# Gallus gallus COPS5, MPN domain-containing protein [A0A1D5NTG0]

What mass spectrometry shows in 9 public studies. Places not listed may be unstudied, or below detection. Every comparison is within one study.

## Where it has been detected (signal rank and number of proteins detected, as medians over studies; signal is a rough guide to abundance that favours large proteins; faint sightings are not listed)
- midbrain	#740 of 5800 (1 study)
- chondrogenic micromass culture	#1200 of 5900 (1 study)
- brain	#1500 of 6300 (1 study)
- DT40 cells	#1400 of 5100 (2 studies, 1300 to 1400)
- bursa of Fabricius (Gallus gallus with Reticuloendotheliosis virus)	#1500 of 5600 (1 study)
- breast muscle	#860 of 1300 (1 study)
- liver	#1800 of 5300 (1 study)

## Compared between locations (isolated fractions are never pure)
- migrasomes (trypsin) vs cell body — Gallus gallus embryo cells — 1.3x lower (n=2)